== Mael, Protein maelstrom homolog in Mus musculus ==

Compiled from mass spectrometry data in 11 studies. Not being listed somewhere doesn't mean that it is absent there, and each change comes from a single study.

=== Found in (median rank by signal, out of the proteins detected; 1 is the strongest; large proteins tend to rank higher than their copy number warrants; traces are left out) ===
  round spermatids  rank 690 of 6100 (2 studies, 680 to 690)
  testis  rank 1500 of 5500 (8 studies, middle half 1300 to 2700)
  spermatocytes  rank 2400 of 7000 (1 study)
  spermatogonia  rank 2500 of 7300 (1 study)

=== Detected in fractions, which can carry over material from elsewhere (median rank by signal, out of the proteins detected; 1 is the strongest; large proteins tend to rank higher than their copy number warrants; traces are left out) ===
  pachytene/diplotene/diakinesis spermatocytes, chromatin  rank 350 of 2000 (1 study)

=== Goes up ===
  sorted male germ cells from mouse testis; zygotene vs leptotene spermatocytes: 1.7x (n=3)

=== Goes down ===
  testis of 11-month-old male mice; human aromatase overexpression (AROM+) vs wild type: 2.3x (n=3)
  testes of adult mice; Mov10l1 conditional knockout vs littermate control: 1.6x (n=5)